# INA (Vimentin), Macaca mulatta

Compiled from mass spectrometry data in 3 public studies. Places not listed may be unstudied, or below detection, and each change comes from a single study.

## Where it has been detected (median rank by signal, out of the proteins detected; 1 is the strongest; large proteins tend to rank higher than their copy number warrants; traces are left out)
- hypothalamus [#30 of 6100 (1 study)]
- hippocampus [#74 of 5800 (1 study)]
- supramarginal gyrus [#120 of 6200 (1 study)]
- superior temporal gyrus [#160 of 6000 (1 study)]
- frontal pole [#220 of 6000 (1 study)]
- uterus [#260 of 4800 (1 study)]
- pituitary gland [#720 of 7200 (1 study)]
- adrenal gland [#1100 of 7100 (1 study)]
- dorsolateral prefrontal cortex [#650 of 1100 (1 study)]
- carotid artery [#1400 of 4500 (1 study)]
- duodenum [#1900 of 5900 (1 study)]
- ovary [#2100 of 4400 (1 study)]
- stomach [#3000 of 6600 (1 study)]
- aortic arch [#2800 of 4800 (1 study)]
- cecum [#3600 of 6500 (1 study)]
- ileocecum [#3300 of 5300 (1 study)]

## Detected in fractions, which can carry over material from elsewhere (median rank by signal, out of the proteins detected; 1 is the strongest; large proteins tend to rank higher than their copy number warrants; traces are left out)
- prefrontal cortex, heat-stable fraction [#91 of 1200 (1 study)]